# Mitogen-activated protein kinase (MGAL_10B053474), Mytilus galloprovincialis [A0A8B6BY54]

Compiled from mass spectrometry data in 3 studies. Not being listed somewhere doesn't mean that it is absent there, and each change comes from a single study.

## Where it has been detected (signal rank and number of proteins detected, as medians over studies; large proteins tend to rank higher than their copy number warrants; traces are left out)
- hemocytes [no. 290 of 1100 (1 study)]
- gill [no. 660 of 3600 (1 study)]
- oocytes [no. 1500 of 2700 (1 study)]